# Homo sapiens ZNF335, Zinc finger protein 335

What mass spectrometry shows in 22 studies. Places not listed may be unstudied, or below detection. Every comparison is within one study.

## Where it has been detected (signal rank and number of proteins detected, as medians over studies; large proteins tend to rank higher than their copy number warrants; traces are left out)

- SEM cells [rank 4300 of 8100 (1 study)]
- induced pluripotent stem cells [rank 4600 of 7000 (2 studies, 4000 to 5200)]
- D283 Med cells [rank 5600 of 9600 (1 study)]
- Flp-In T-REx 293 cells [rank 5400 of 8300 (1 study)]
- HCT116 cells [rank 7000 of 11000 (1 study)]
- 1321N1 cells [rank 7400 of 11000 (1 study)]

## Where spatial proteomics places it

- nucleus [NCI-H1568 cells, NCI-H1975 cells, NCI-H2009 cells, NCI-H727 cells, HEK293 cells]
- high-density nucleosol, including ribosome [HCC827 cells, MCF7 cells, NCI-H322 cells, U251 cells]

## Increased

- tamoxifen-resistant (TAMR) vs parental, both serum-starved and unstimulated, in human MCF7 breast cancer cells: 1.6x (n=3)
- long-term estrogen-deprived (LTED) cells in their own estrogen-free medium vs parental cells in normal medium, in human MCF7 breast cancer cells: 2x (n=3)
- tamoxifen-resistant (TAMR) cells with 4-hydroxytamoxifen vs parental cells in normal medium, in human MCF7 breast cancer cells: 1.9x (n=3)

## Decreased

- day 7 of neuronal induction vs undifferentiated iPSCs, in human iPSC-derived cells carrying doxycycline-inducible NGN2, cultured feeder-free: quantified only in iPSC (n=3)
- day 14 of neuronal induction vs undifferentiated iPSCs, in human iPSC-derived cells carrying doxycycline-inducible NGN2, cultured feeder-free: quantified only in iPSC (n=3)
- day 7 of neuronal differentiation vs undifferentiated iPSCs, in human KOLF2.1J iPSCs differentiated into neurons in culture: 3.8x (n=5)
- WEHI-092 (6 h) vs DMSO, in human MDA-MB-231 breast cancer cells: quantified only in control 6 h (n=5)

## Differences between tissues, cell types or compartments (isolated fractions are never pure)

- nucleus vs cytosol, resting cells, in Homo sapiens CD4+ T cells: 16x higher (n=3)

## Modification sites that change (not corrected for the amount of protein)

- K281 acetylation (Q9H4Z2): MS-275 (3 µM, 24 h) vs untreated, in human HAP1 cells: 1.8x higher (n=3)
- S1127 phosphorylation (Q9H4Z2): 30 min anti-IgM stimulation vs unstimulated, both with DMSO solvent, in human BL-2 Burkitt lymphoma cells: 1.5x lower (n=2)
- S1127 phosphorylation (Q9H4Z2): Prostetin (250 nM, 1 h) vs DMSO, both stimulated with bFGF, in human D425 medulloblastoma cells: 1.8x lower (n=3)
- S289 phosphorylation (Q9H4Z2): 30 min anti-IgM stimulation vs unstimulated, both with DMSO solvent, in human BL-2 Burkitt lymphoma cells: 3x higher (n=2)
- S418 phosphorylation (Q9H4Z2): HBSS starvation (1 h) vs fed DMEM, in human A549 cells: 1.6x lower (n=6)
- S418 phosphorylation (Q9H4Z2): 10% serum (10 min) vs untreated, in human cardiac myocytes (HCM) in culture: 8.6x lower (n=4)
- S418 phosphorylation (Q9H4Z2): additional 10% serum (10 min) vs untreated, in human SU-DHL-4 cells: 2.4x higher (n=4)
- S976 phosphorylation (Q9H4Z2): orthochromatic stage vs polychromatophilic stage, in FACS-sorted erythroid cells from in vitro differentiation of human CD34+ hematopoietic stem and progenitor cells: 1.8x lower (n=4)
- S976 phosphorylation (Q9H4Z2): MRTX1257 (24 h) vs DMSO, in human NCI-H358 lung cancer cells: 1.8x lower (n=4)
- S976 phosphorylation (Q9H4Z2): copanlisib plus subasumstat (24 h) vs vehicle control (24 h), in human pancreatic ductal adenocarcinoma cells: 1.5x lower (n=3)